**Caenorhabditis elegans acl-6 (Probable glycerol-3-phosphate acyltransferase, mitochondrial)**

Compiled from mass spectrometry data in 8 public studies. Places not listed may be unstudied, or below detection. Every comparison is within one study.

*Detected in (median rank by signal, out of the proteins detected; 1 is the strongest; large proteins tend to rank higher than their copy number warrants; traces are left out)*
- whole body | no. 2400 of 5200 (2 studies, 1600 to 3200)
- L4 larva | no. 3000 of 6000 (1 study)
- whole animal | no. 3400 of 5500 (2 studies, 3300 to 3600)
- young adult | no. 3400 of 5200 (2 studies, 3200 to 3600)

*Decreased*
- UV-B (60 mJ/cm2, 6 h) vs mock treatment [whole L1 larvae of Caenorhabditis elegans (wild type N2)]: 1.7-fold (n=5)
- UV-B (60 mJ/cm2, 6 h) vs mock treatment [whole L1 larvae of Caenorhabditis elegans lin-52(n771) mutants]: 1.9-fold (n=5)
- day 6 vs day 0, wild type [insoluble protein aggregates from Caenorhabditis elegans]: 1.8-fold (n=3)
- tif-1A RNAi vs control RNAi at adult day 12 [whole adult Caenorhabditis elegans worms fed E. coli HT115]: 1.9-fold (n=5)